Title: Xenopus laevis rps19.S, 40S ribosomal protein S19

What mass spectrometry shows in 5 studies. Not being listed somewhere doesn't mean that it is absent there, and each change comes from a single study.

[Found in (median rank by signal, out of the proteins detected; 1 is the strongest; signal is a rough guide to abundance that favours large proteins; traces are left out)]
* blastomeres  rank 17 of 100 (1 study)
* animal cap blastomeres  rank 100 of 740 (1 study)
* oocytes  rank 790 of 5100 (1 study)
* D11 blastomere  rank 260 of 430 (1 study)

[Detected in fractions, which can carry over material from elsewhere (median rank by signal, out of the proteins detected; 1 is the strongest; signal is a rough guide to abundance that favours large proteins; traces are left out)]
* egg extract, sucrose gradient fraction  rank 90 of 2000 (1 study)
* D11 blastomere, aspirated subcellular portion  rank 160 of 1200 (1 study)